Protein content of unstimulated thigh skeletal muscle from wild-type mice (rows 1–386 of 1931)

Thigh muscle was taken from adult wild-type mice whose opposite leg had been made to contract by electrical stimulation. This is the resting contralateral muscle, which serves as the within-animal control. The study concerns ZAK, an upstream MAP3K that senses mechanical compression at Z-discs and drives p38 and JNK signalling during muscle contraction.

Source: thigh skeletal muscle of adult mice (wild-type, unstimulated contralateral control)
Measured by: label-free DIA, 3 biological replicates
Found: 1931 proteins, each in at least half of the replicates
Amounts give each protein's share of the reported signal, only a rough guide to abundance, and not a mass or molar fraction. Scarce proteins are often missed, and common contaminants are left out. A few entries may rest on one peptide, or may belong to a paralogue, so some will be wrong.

rank	symbol	protein	amount (%)
1	Actb	Actin, cytoplasmic 1	7
2	Ckm	Creatine kinase M-type	4.9
3	Myh4	Myosin-4	4.4
4	Myl1	Myosin light chain 1/3, skeletal muscle isoform	3.1
5	Hbb-bs	Beta-globin	2.8
6	Tpm2	Tropomyosin beta chain	2.4
7	Myh2	Myosin-2	2.1
8	Aldoa	Fructose-bisphosphate aldolase A	2.1
9	Gapdh	Glyceraldehyde-3-phosphate dehydrogenase	1.8
10	Pvalb	Parvalbumin alpha	1.8
11	Hba	Hemoglobin subunit alpha	1.6
12	Myl3	Myosin light chain 3	1.5
13	Atp2a1	Sarcoplasmic/endoplasmic reticulum calcium ATPase 1	1.5
14	Tpm1	Tropomyosin alpha-1 chain	1.2
15	Tnnt3	Troponin T, fast skeletal muscle	1.1
16	Eno3	Beta-enolase	1.1
17	Slc25a4	ADP/ATP translocase 1	1
18	Myh1	Myosin-1	1
19	Ldha	L-lactate dehydrogenase A chain	0.93
20	Ttn	Titin	0.93
21	Cav1	Caveolin-1	0.85
22	Ca3	Carbonic anhydrase 3	0.81
23	Pkm	Pyruvate kinase PKM	0.79
24	Myh3	Myosin-3	0.74
25	Myh7	Myosin-7	0.69
26	Myh7b	Myosin-7B	0.67
27	Tpi1	Triosephosphate isomerase	0.66
28	Mb	Myoglobin	0.62
29	Slc25a5	ADP/ATP translocase 2	0.58
30	Atp2a2	Sarcoplasmic/endoplasmic reticulum calcium ATPase 2	0.58
31	Pygm	Glycogen phosphorylase, muscle form	0.57
32	Atp5f1b	ATP synthase F(1) complex catalytic subunit beta, mitochondrial	0.55
33	Ak1	Adenylate kinase isoenzyme 1	0.55
34	Pgam2	Phosphoglycerate mutase 2	0.53
35	Alb	Albumin	0.51
36	Atp5f1a	ATP synthase F(1) complex subunit alpha, mitochondrial	0.51
37	Eno1	Alpha-enolase	0.5
38	Ckmt2	Creatine kinase S-type, mitochondrial	0.49
39	Mdh2	Malate dehydrogenase, mitochondrial	0.48
40	Tnni2	Troponin I, fast skeletal muscle	0.47
41	Pgk1	Phosphoglycerate kinase 1	0.45
42	Mdh1	Malate dehydrogenase, cytoplasmic	0.39
43	Tnnc2	Troponin C, skeletal muscle	0.38
44	Mybpc1	Myosin-binding protein C, slow-type	0.37
45	Myh8	Myosin-8	0.36
46	Mybpc2	Myosin-binding protein C, fast-type	0.36
47	Myom2	Myomesin 2	0.36
48	Actn3	Alpha-actinin-3	0.36
49	Actn2	Alpha-actinin-2	0.36
50	Ldb3	LIM domain-binding protein 3	0.36
51	Casq1	Calsequestrin-1	0.34
52	Meioc	Meiosis-specific coiled-coil domain-containing protein MEIOC	0.3
53	Neb	Nebulin	0.28
54	Fhl1	Four and a half LIM domains protein 1	0.27
55	H4c1	Histone H4	0.27
56	Pygb	Glycogen phosphorylase, brain form	0.27
57	Col1a1	Collagen alpha-1(I) chain	0.23
58	Vdac1	Non-selective voltage-gated ion channel VDAC1	0.22
59	Tpm3	Tropomyosin alpha-3 chain	0.22
60	Got2	Aspartate aminotransferase, mitochondrial	0.22
61	Srl	Sarcalumenin	0.21
62	H2ac4/H2ac6/H2ac7/…	Histone H2A type 1-B	0.21
63	Myom1	Myomesin-1	0.21
64	Myoz1	Myozenin-1	0.21
65	Fabp3	Fatty acid-binding protein, heart	0.2
66	Mtco2	Cytochrome c oxidase subunit 2	0.2
67	Pfkm	ATP-dependent 6-phosphofructokinase, muscle type	0.2
68	Pgm1	Phosphoglucomutase-1	0.2
69	Fam162a	Protein FAM162A	0.2
70	Aco2	Aconitate hydratase, mitochondrial	0.19
71	Cycs	Cytochrome c, somatic	0.19
72	Gxylt1	Glucoside xylosyltransferase 1	0.18
73	Slc25a3	Solute carrier family 25 member 3	0.18
74	Cryab	Alpha-crystallin B chain	0.18
75	Got1	Aspartate aminotransferase, cytoplasmic	0.17
76	Pdlim5	PDZ and LIM domain protein 5	0.17
77	Cs	Citrate synthase, mitochondrial	0.16
78	Atp5po	ATP synthase peripheral stalk subunit OSCP, mitochondrial	0.16
79	Atp5mf	ATP synthase F(0) complex subunit f, mitochondrial	0.15
80	Cox4i1	Cytochrome c oxidase subunit 4 isoform 1, mitochondrial	0.14
81	Idh3a	Isocitrate dehydrogenase [NAD] subunit alpha, mitochondrial	0.14
82	Ndufa4	Cytochrome c oxidase subunit NDUFA4	0.13
83	Pdha1	Pyruvate dehydrogenase E1 component subunit alpha, somatic form, mitochondrial	0.13
84	Rtn2	Reticulon-2	0.13
85	Col1a2	Collagen alpha-2(I) chain	0.13
86	Eef1a2	Elongation factor 1-alpha 2	0.13
87	Cox5b	Cytochrome c oxidase subunit 5B, mitochondrial	0.12
88	Atp5f1c	ATP synthase F(1) complex subunit gamma, mitochondrial	0.12
89	H2bc7/H2bc14/H2bc3/…	Histone H2B type 1-F/J/L	0.12
90	Cox5a	Cytochrome c oxidase subunit 5A, mitochondrial	0.12
91	Ubb/Ubc/Rps27a/…	Polyubiquitin-B	0.12
92	Rell1	RELT-like protein 1	0.11
93	Etfb	Electron transfer flavoprotein subunit beta	0.11
94	Uqcrc2	Cytochrome b-c1 complex subunit 2, mitochondrial	0.11
95	Gpi	Glucose-6-phosphate isomerase	0.11
96	Gpd1	Glycerol-3-phosphate dehydrogenase [NAD(+)], cytoplasmic	0.11
97	Vim	Vimentin	0.11
98	Etfa	Electron transfer flavoprotein subunit alpha, mitochondrial	0.11
99	Atp5mg	ATP synthase F(0) complex subunit g, mitochondrial	0.1
100	Des	Desmin	0.1
101	Ampd1	AMP deaminase 1	0.098
102	Qser1	Glutamine and serine-rich protein 1	0.097
103	Cox6b1	Cytochrome c oxidase subunit 6B1	0.097
104	Pdlim7	PDZ and LIM domain protein 7	0.095
105	Atp5pd	ATP synthase peripheral stalk subunit d, mitochondrial	0.094
106	Atp5me	ATP synthase F(0) complex subunit e, mitochondrial	0.092
107	Hadhb	Trifunctional enzyme subunit beta, mitochondrial	0.092
108	Park7	Parkinson disease protein 7 homolog	0.091
109	Dld	Dihydrolipoyl dehydrogenase, mitochondrial	0.091
110	Hadha	Trifunctional enzyme subunit alpha, mitochondrial	0.088
111	Hspa8	Heat shock cognate 71 kDa protein	0.086
112	Myom3	Myomesin-3	0.082
113	Uqcrc1	Cytochrome b-c1 complex subunit 1, mitochondrial	0.081
114	Uqcrb	Cytochrome b-c1 complex subunit 7	0.081
115	Hspb6	Heat shock protein beta-6	0.08
116	Ndufa13	NADH dehydrogenase [ubiquinone] 1 alpha subcomplex subunit 13	0.08
117	Sdhb	Succinate dehydrogenase [ubiquinone] iron-sulfur subunit, mitochondrial	0.078
118	Idh2	Isocitrate dehydrogenase [NADP], mitochondrial	0.078
119	Plec	Plectin	0.077
120	Pdhb	Pyruvate dehydrogenase E1 component subunit beta, mitochondrial	0.077
121	Anxa6	Annexin A6	0.077
122	Atp5f1e	ATP synthase F(1) complex subunit epsilon, mitochondrial	0.075
123	Myot	Myotilin	0.074
124	Prdx3	Thioredoxin-dependent peroxide reductase, mitochondrial	0.074
125	Ndrg2	Protein NDRG2	0.074
126	Hpx	Hemopexin	0.074
127	Rrbp1	Ribosome-binding protein 1	0.073
128	Atp5pb	ATP synthase peripheral stalk subunit b, mitochondrial	0.072
129	Dlat	Dihydrolipoyllysine-residue acetyltransferase component of pyruvate dehydrogenase complex, mitochondrial	0.071
130	Ndufs3	NADH dehydrogenase [ubiquinone] iron-sulfur protein 3, mitochondrial	0.071
131	Cyc1	Cytochrome c1, heme protein, mitochondrial	0.071
132	Vdac3	Non-selective voltage-gated ion channel VDAC3	0.071
133	Cox6c	Cytochrome c oxidase subunit 6C	0.069
134	Pebp1	Phosphatidylethanolamine-binding protein 1	0.069
135	Fh	Fumarate hydratase, mitochondrial	0.068
136	Cand2	Cullin-associated NEDD8-dissociated protein 2	0.068
137	Nipsnap2	Protein NipSnap homolog 2	0.068
138	Ndufb2	NADH dehydrogenase [ubiquinone] 1 beta subcomplex subunit 2, mitochondrial	0.066
139	Mylk2	Myosin light chain kinase 2, skeletal/cardiac muscle	0.066
140	Ogdh	2-oxoglutarate dehydrogenase complex component E1	0.066
141	Flnc	Filamin-C	0.066
142	Ccdc18	Coiled-coil domain-containing protein 18	0.066
143	Ldhb	L-lactate dehydrogenase B chain	0.064
144	Gm20390	Nucleoside diphosphate kinase	0.063
145	Ndufv1	NADH dehydrogenase [ubiquinone] flavoprotein 1, mitochondrial	0.063
146	Ndufa9	NADH dehydrogenase [ubiquinone] 1 alpha subcomplex subunit 9, mitochondrial	0.062
147	Tubb4b	Tubulin beta-4B chain	0.062
148	Hes5	Transcription factor HES-5	0.06
149	Slc25a11	Mitochondrial 2-oxoglutarate/malate carrier protein	0.059
150	Slc25a12	Electrogenic aspartate/glutamate antiporter SLC25A12, mitochondrial	0.058
151	Atp5pf	ATP synthase peripheral stalk subunit F6, mitochondrial	0.058
152	Acsl1	Long-chain-fatty-acid--CoA ligase 1	0.057
153	Vdac2	Non-selective voltage-gated ion channel VDAC2	0.057
154	Ndufv2	NADH dehydrogenase [ubiquinone] flavoprotein 2, mitochondrial	0.057
155	Uqcr10	Cytochrome b-c1 complex subunit 9	0.057
156	Atp5mj	ATP synthase F(0) complex subunit j, mitochondrial	0.055
157	Actn4	Alpha-actinin-4	0.055
158	Idh3b	Isocitrate dehydrogenase	0.055
159	Dlst	Dihydrolipoyllysine-residue succinyltransferase component of 2-oxoglutarate dehydrogenase complex, mitochondrial	0.055
160	Ndufs1	NADH-ubiquinone oxidoreductase 75 kDa subunit, mitochondrial	0.054
161	Uqcrq	Cytochrome b-c1 complex subunit 8	0.054
162	Cfl2	Cofilin-2	0.053
163	Hadh	Hydroxyacyl-coenzyme A dehydrogenase, mitochondrial	0.053
164	Sdha	Succinate dehydrogenase [ubiquinone] flavoprotein subunit, mitochondrial	0.053
165	Atp5mk	ATP synthase F(0) complex subunit k, mitochondrial	0.052
166	Sod2	Superoxide dismutase [Mn], mitochondrial	0.052
167	Gstp1	Glutathione S-transferase P 1	0.051
168	Serpina1d	Alpha-1-antitrypsin 1-4	0.051
169	Myoz3	Myozenin-3	0.051
170	Gatd3	Glutamine amidotransferase-like class 1 domain-containing protein 3, mitochondrial	0.051
171	Psmd5	26S proteasome non-ATPase regulatory subunit 5	0.05
172	Acadl	Long-chain specific acyl-CoA dehydrogenase, mitochondrial	0.05
173	Eno2	Gamma-enolase	0.05
174	Tuba1b	Tubulin alpha-1B chain	0.05
175	Sucla2	Succinate--CoA ligase [ADP-forming] subunit beta, mitochondrial	0.049
176	Akr1b1	Aldo-keto reductase family 1 member B1	0.049
177	Atp5f1d	ATP synthase F(1) complex subunit delta, mitochondrial	0.049
178	Ywhab	14-3-3 protein beta/alpha	0.049
179	Agl	Amylo-1,6-glucosidase, 4-alpha-glucanotransferase	0.048
180	Gstm1	Glutathione S-transferase Mu 1	0.048
181	Ugp2	UTP--glucose-1-phosphate uridylyltransferase	0.048
182	Ndufs2	NADH dehydrogenase [ubiquinone] iron-sulfur protein 2, mitochondrial	0.047
183	Mpc2	Mitochondrial pyruvate carrier 2	0.047
184	Obscn	Obscurin	0.046
185	Prdx1	Peroxiredoxin-1	0.045
186	Ndufa10	NADH dehydrogenase [ubiquinone] 1 alpha subcomplex subunit 10, mitochondrial	0.045
187	Acaa2	3-ketoacyl-CoA thiolase, mitochondrial	0.045
188	Hspa9	Stress-70 protein, mitochondrial	0.045
189	H1-2	Histone H1.2	0.044
190	Gyg1	Glycogenin-1	0.044
191	Mif	Macrophage migration inhibitory factor	0.044
192	Dbnl	Drebrin-like protein	0.043
193	Eci1	Enoyl-CoA delta isomerase 1, mitochondrial	0.043
194	Tuba4a	Tubulin alpha-4A chain	0.043
195	Vcp	Transitional endoplasmic reticulum ATPase	0.043
196	Ndufs7	NADH dehydrogenase [ubiquinone] iron-sulfur protein 7, mitochondrial	0.043
197	Actg1	Actin, cytoplasmic 2	0.042
198	Olfr1018	Olfactory receptor	0.041
199	H3-5/H3-3a	Histone H3.3C	0.04
200	Prdx5	Peroxiredoxin-5, mitochondrial	0.04
201	Suclg1	Succinate--CoA ligase [ADP/GDP-forming] subunit alpha, mitochondrial	0.04
202	Cacna2d1	Voltage-dependent calcium channel subunit alpha-2/delta-1	0.04
203	Ywhag	14-3-3 protein gamma	0.039
204	Fabp4	Fatty acid-binding protein, adipocyte	0.039
205	Tcap	Telethonin	0.039
206	Acadvl	Very long-chain specific acyl-CoA dehydrogenase, mitochondrial	0.039
207	Gstm2	Glutathione S-transferase Mu 2	0.038
208	Ndufb5	NADH dehydrogenase [ubiquinone] 1 beta subcomplex subunit 5, mitochondrial	0.038
209	Ndufa11	NADH dehydrogenase [ubiquinone] 1 alpha subcomplex subunit 11	0.038
210	Tf	Serotransferrin	0.037
211	Klhl41	Kelch-like protein 41	0.037
212	Smyd1	Histone-lysine N-methyltransferase Smyd1	0.037
213	Tufm	Elongation factor Tu, mitochondrial	0.036
214	Ppia	Peptidyl-prolyl cis-trans isomerase A	0.036
215	Hspd1	60 kDa heat shock protein, mitochondrial	0.036
216	Ndufab1	Acyl carrier protein, mitochondrial	0.036
217	Sod1	Superoxide dismutase [Cu-Zn]	0.036
218	Capza2	F-actin-capping protein subunit alpha-2	0.035
219	Ndufa2	NADH dehydrogenase [ubiquinone] 1 alpha subcomplex subunit 2	0.035
220	Gys1	Glycogen [starch] synthase, muscle	0.035
221	Glo1	Lactoylglutathione lyase	0.035
222	Bin1	Myc box-dependent-interacting protein 1	0.035
223	Ndufa8	NADH dehydrogenase [ubiquinone] 1 alpha subcomplex subunit 8	0.035
224	Acadm	Medium-chain specific acyl-CoA dehydrogenase, mitochondrial	0.035
225	Hsp90ab1	Heat shock protein HSP 90-beta	0.035
226	Jph2	Junctophilin-2	0.034
227	H1-4	Histone H1.4	0.034
228	Uqcrfs1	Cytochrome b-c1 complex subunit Rieske, mitochondrial	0.033
229	Idh3g	Isocitrate dehydrogenase [NAD] subunit gamma 1, mitochondrial	0.033
230	Tmem109	Voltage-gated monoatomic cation channel TMEM109	0.033
231	Acat1	Acetyl-CoA acetyltransferase, mitochondrial	0.033
232	Synpo2	Synaptopodin-2	0.033
233	Pdlim3	PDZ and LIM domain protein 3	0.033
234	Ryr1	Ryanodine receptor 1	0.033
235	Tmem38a	Trimeric intracellular cation channel type A	0.033
236	Vapb	Vesicle-associated membrane protein-associated protein B	0.032
237	Eef2	Elongation factor 2	0.032
238	Trdn	Triadin	0.032
239	Adss1	Adenylosuccinate synthetase isozyme 1	0.032
240	Ndufb10	NADH dehydrogenase [ubiquinone] 1 beta subcomplex subunit 10	0.032
241	Ndufa12	NADH dehydrogenase [ubiquinone] 1 alpha subcomplex subunit 12	0.032
242	Apobec2	C->U-editing enzyme APOBEC-2	0.032
243	Acta1	Actin, alpha skeletal muscle	0.031
244	Ndufs8	NADH dehydrogenase [ubiquinone] iron-sulfur protein 8, mitochondrial	0.031
245	Coq8a	Atypical kinase COQ8A, mitochondrial	0.031
246	Ndufb11	NADH dehydrogenase [ubiquinone] 1 beta subcomplex subunit 11, mitochondrial	0.031
247	Oxct1	Succinyl-CoA:3-ketoacid coenzyme A transferase 1, mitochondrial	0.031
248	Cox7a1	Cytochrome c oxidase subunit 7A1, mitochondrial	0.031
249	Fkbp1a	Peptidyl-prolyl cis-trans isomerase FKBP1A	0.031
250	Mybph	Myosin-binding protein H	0.03
251	Ndufb7	NADH dehydrogenase [ubiquinone] 1 beta subcomplex subunit 7	0.03
252	Ndufb6	NADH dehydrogenase [ubiquinone] 1 beta subcomplex subunit 6	0.029
253	Decr1	2,4-dienoyl-CoA reductase [(3E)-enoyl-CoA-producing], mitochondrial	0.029
254	Ca1	Carbonic anhydrase 1	0.029
255	Atp1a2	Sodium/potassium-transporting ATPase subunit alpha-2	0.029
256	Bdh1	D-beta-hydroxybutyrate dehydrogenase, mitochondrial	0.028
257	Ywhae	14-3-3 protein epsilon	0.028
258	Immt	MICOS complex subunit Mic60	0.028
259	Myoz2	Myozenin-2	0.028
260	Dcn	Decorin	0.028
261	Il1r1	Interleukin-1 receptor type 1	0.027
262	Cisd1	CDGSH iron-sulfur domain-containing protein 1	0.027
263	Tmod4	Tropomodulin-4	0.027
264	Hspe1	10 kDa heat shock protein, mitochondrial	0.027
265	Uqcr11	Cytochrome b-c1 complex subunit 10	0.027
266	Ndufb4	NADH dehydrogenase [ubiquinone] 1 beta subcomplex subunit 4	0.027
267	Acot13	Acyl-coenzyme A thioesterase 13	0.027
268	Hspb7	Heat shock protein beta-7	0.027
269	Trim72	Tripartite motif-containing protein 72	0.027
270	Tchhl1	Trichohyalin-like protein 1	0.027
271	Padi2	Protein-arginine deiminase type-2	0.026
272	Acyp2	Acylphosphatase-2	0.026
273	Ndufb8	NADH dehydrogenase [ubiquinone] 1 beta subcomplex subunit 8, mitochondrial	0.026
274	Capzb	F-actin-capping protein subunit beta	0.026
275	Sar1b	Small COPII coat GTPase SAR1B	0.026
276	Crat	Carnitine O-acetyltransferase	0.025
277	Mefv	Pyrin	0.025
278	Macrod1	ADP-ribose glycohydrolase MACROD1	0.025
279	Ndufs4	NADH dehydrogenase [ubiquinone] iron-sulfur protein 4, mitochondrial	0.025
280	Casq2	Calsequestrin-2	0.025
281	Cpt1b	Carnitine O-palmitoyltransferase 1, muscle isoform	0.025
282	Apoa1	Apolipoprotein A-I	0.025
283	Ube2n	Ubiquitin-conjugating enzyme E2 N	0.025
284	Hhatl	Protein-cysteine N-palmitoyltransferase HHAT-like protein	0.024
285	Ndufs5	NADH dehydrogenase [ubiquinone] iron-sulfur protein 5	0.024
286	Coq9	Ubiquinone biosynthesis protein COQ9, mitochondrial	0.024
287	Hspb1	Heat shock protein beta-1	0.024
288	Phb2	Prohibitin-2	0.024
289	Mtnd1	NADH-ubiquinone oxidoreductase chain 1	0.024
290	Ahnak	AHNAK nucleoprotein (desmoyokin)	0.024
291	Arf3/Arf1	ADP-ribosylation factor 3	0.023
292	Dbi	Acyl-CoA-binding protein	0.023
293	Gal3st4	Galactose-3-O-sulfotransferase 4	0.023
294	Prdx6	Peroxiredoxin-6	0.023
295	Aldh2	Aldehyde dehydrogenase, mitochondrial	0.023
296	Col6a3	Collagen, type VI, alpha 3	0.022
297	mt-Nd3	NADH-ubiquinone oxidoreductase chain 3	0.022
298	Ndufc2	NADH dehydrogenase [ubiquinone] 1 subunit C2	0.021
299	Ndufa1	NADH dehydrogenase [ubiquinone] 1 alpha subcomplex subunit 1	0.021
300	Lmcd1	LIM and cysteine-rich domains protein 1	0.021
301	Gpd2	Glycerol-3-phosphate dehydrogenase, mitochondrial	0.021
302	Naca	Nascent polypeptide-associated complex subunit alpha, muscle-specific form	0.021
303	Fmod	Fibromodulin	0.021
304	Ndufa6	NADH dehydrogenase [ubiquinone] 1 alpha subcomplex subunit 6	0.021
305	Ndufb9	NADH dehydrogenase [ubiquinone] 1 beta subcomplex subunit 9	0.02
306	Acads	Short-chain specific acyl-CoA dehydrogenase, mitochondrial	0.02
307	Lgals1	Galectin-1	0.02
308	Eif5a	Eukaryotic translation initiation factor 5A-1	0.019
309	Rab10	Ras-related protein Rab-10	0.019
310	Prelp	Prolargin	0.019
311	Lum	Lumican	0.019
312	Chchd3	MICOS complex subunit Mic19	0.019
313	Eif4a2	Eukaryotic initiation factor 4A-II	0.019
314	Nsfl1c	NSFL1 cofactor p47	0.019
315	Uba1	Ubiquitin-like modifier-activating enzyme 1	0.019
316	Aldh6a1	Methylmalonate-semialdehyde/malonate-semialdehyde dehydrogenase [acylating], mitochondrial	0.019
317	Ube2v2	Ubiquitin-conjugating enzyme E2 variant 2	0.019
318	C3	Complement C3	0.018
319	Apoo	MICOS complex subunit Mic26	0.018
320	Gpd1l	Glycerol-3-phosphate dehydrogenase 1-like protein	0.018
321	Ndufb3	NADH dehydrogenase [ubiquinone] 1 beta subcomplex subunit 3	0.018
322	Col4a1	Collagen alpha-1(IV) chain	0.018
323	Dhrs7c	Dehydrogenase/reductase SDR family member 7C	0.018
324	Cfl1	Cofilin-1	0.018
325	Mtnd4	NADH-ubiquinone oxidoreductase chain 4	0.018
326	Prdx2	Peroxiredoxin-2	0.017
327	Ahsg	Alpha-2-HS-glycoprotein	0.017
328	Ube2l3	Ubiquitin-conjugating enzyme E2 L3	0.017
329	Gsto1	Glutathione S-transferase omega-1	0.017
330	Tecr	Very-long-chain enoyl-CoA reductase	0.017
331	Bgn	Biglycan	0.017
332	Arhgdia	Rho GDP-dissociation inhibitor 1	0.017
333	Ndufs6	NADH dehydrogenase [ubiquinone] iron-sulfur protein 6, mitochondrial	0.017
334	Nnt	NAD(P) transhydrogenase, mitochondrial	0.016
335	Prep	Prolyl endopeptidase	0.016
336	Cavin1	Caveolae-associated protein 1	0.016
337	Etfdh	Electron transfer flavoprotein-ubiquinone oxidoreductase, mitochondrial	0.016
338	Ndufa5	NADH dehydrogenase [ubiquinone] 1 alpha subcomplex subunit 5	0.016
339	Cmbl	Carboxymethylenebutenolidase homolog	0.016
340	Hint1	Adenosine 5'-monophosphoramidase HINT1	0.016
341	Lama2	Laminin subunit alpha-2	0.016
342	Fitm1	Fat storage-inducing transmembrane protein 1	0.016
343	Txn	Thioredoxin	0.016
344	Idh1	Isocitrate dehydrogenase [NADP] cytoplasmic	0.016
345	Serpina1a/Serpina1c	Alpha-1-antitrypsin 1-1	0.016
346	Gdi2	Rab GDP dissociation inhibitor beta	0.016
347	Fxyd1	Phospholemman	0.015
348	Hk2	Hexokinase-2	0.015
349	Csrp3	Cysteine and glycine-rich protein 3	0.015
350	Fundc2	FUN14 domain-containing protein 2	0.015
351	Kpna6	Importin subunit alpha-7	0.015
352	Aqp1	Aquaporin-1	0.015
353	Mtch2	Mitochondrial carrier homolog 2	0.015
354	Ppp2r1a	Serine/threonine-protein phosphatase 2A 65 kDa regulatory subunit A alpha isoform	0.015
355	Cox7c	Cytochrome c oxidase subunit 7C, mitochondrial	0.015
356	Serpina3k	Serine protease inhibitor A3K	0.015
357	Ces1c	Carboxylesterase 1C	0.014
358	Fga	Fibrinogen alpha chain	0.014
359	Myo18a	Unconventional myosin-XVIIIa	0.014
360	Tppp3	Tubulin polymerization-promoting protein family member 3	0.014
361	Pfn1	Profilin-1	0.014
362	Atp1b1	Sodium/potassium-transporting ATPase subunit beta-1	0.014
363	Rps4x	Small ribosomal subunit protein eS4	0.014
364	Col6a1	Collagen alpha-1(VI) chain	0.014
365	Hspa5	Endoplasmic reticulum chaperone BiP	0.014
366	Samm50	Sorting and assembly machinery component 50 homolog	0.014
367	Pcca	Propionyl-CoA carboxylase alpha chain, mitochondrial	0.014
368	Myl4	Myosin light chain 4	0.014
369	Actbl2	Beta-actin-like protein 2	0.014
370	Myl2	Myosin regulatory light chain 2, ventricular/cardiac muscle isoform	0.014
371	Ndufa7	NADH dehydrogenase [ubiquinone] 1 alpha subcomplex subunit 7	0.014
372	Rdx	Radixin	0.014
373	Lrpprc	Leucine-rich PPR motif-containing protein, mitochondrial	0.014
374	Synpo	Synaptopodin	0.014
375	Rab24	Ras-related protein Rab-24	0.014
376	Rps3	Small ribosomal subunit protein uS3	0.014
377	Pzp	Pregnancy zone protein	0.014
378	Iars2	Isoleucine--tRNA ligase, mitochondrial	0.013
379	Ivd	Isovaleryl-CoA dehydrogenase, mitochondrial	0.013
380	Pfn2	Profilin-2	0.013
381	Col6a2	Collagen alpha-2(VI) chain	0.013
382	Rps9	Small ribosomal subunit protein uS4	0.013
383	Coq10a	Coenzyme Q10A	0.013
384	Phb1	Prohibitin 1	0.013
385	Serpinb6	Serpin B6	0.013
386	Cacna1s	Voltage-dependent L-type calcium channel subunit alpha-1S	0.013

Fast-twitch fibre markers dominate, including Myh4, parvalbumin, fast troponins and Atp2a1, alongside creatine kinase M-type and glycolytic enzymes such as aldolase A, GAPDH and beta-enolase. Haemoglobin and albumin rank high because the tissue holds blood. Actin isoforms share almost all their peptides, so the assignment of muscle actin signal to cytoplasmic actin rather than skeletal actin is uncertain.